OJ1113_G05.18-1 (Lipase-like) in Oryza sativa

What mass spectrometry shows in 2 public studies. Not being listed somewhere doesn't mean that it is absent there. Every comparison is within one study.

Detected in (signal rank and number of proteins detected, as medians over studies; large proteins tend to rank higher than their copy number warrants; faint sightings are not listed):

- leaf | #2900 of 7700 (2 studies, 2700 to 3200)
- seed | #4000 of 6000 (1 study)

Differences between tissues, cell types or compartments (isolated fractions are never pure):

- seed vs leaf [Oryza sativa]: 2.1x lower (n=3)